# Amino acids and cationic metabolites in mouse 3T3-L1 preadipocytes before differentiation

Mouse 3T3-L1 preadipocytes transfected with a control siRNA were sampled before adipogenic induction. Water-soluble metabolites were measured by capillary electrophoresis mass spectrometry in positive ion mode, which captures amino acids, amines and related cations.

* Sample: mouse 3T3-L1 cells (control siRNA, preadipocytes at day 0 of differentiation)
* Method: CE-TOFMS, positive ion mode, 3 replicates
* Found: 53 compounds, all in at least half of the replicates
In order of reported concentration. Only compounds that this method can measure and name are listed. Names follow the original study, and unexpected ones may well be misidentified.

1. Glutamic acid
2. Glycine
3. Glutamine
4. Alanine
5. Threonine
6. Proline
7. Hypotaurine
8. Phosphorylcholine
9. Creatine
10. Glutathione
11. Aspartic acid
12. Serine
13. Valine
14. Thymidine
15. beta-Alanine
16. Leucine
17. Isoleucine
18. Tyrosine
19. Phenylalanine
20. Asparagine
21. Taurine
22. Methionine
23. Histidine
24. 1-Methylnicotinamide
25. Glutathione disulfide
26. Lysine
27. GABA
28. Glycerophosphocholine
29. Tryptophan
30. Betaine
31. Arginine
32. Choline
33. Hydroxyproline
34. Carnitine
35. S-Adenosylmethionine
36. Ornithine
37. Cysteine-glutathione disulfide
38. Guanidoacetic acid
39. CAR 2:0
40. Methionine sulfoxide
41. Creatinine
42. Sarcosine
43. Dimethylglycine
44. gamma-Butyrobetaine
45. Citrulline
46. Putrescine
47. Carnosine
48. 3-Methylhistidine
49. Acetylcholine
50. 5'-Methylthioadenosine | detected in 2 of 3
51. Pyridoxine | detected in 2 of 3
52. N6,N6,N6-Trimethyllysine | detected in 2 of 3
53. Spermidine | detected in 2 of 3

Glutamate, glycine and glutamine are the most abundant, followed by other amino acids, as is typical of the free amino acid pool of cultured cells. Hypotaurine, phosphorylcholine, creatine and glutathione are also prominent.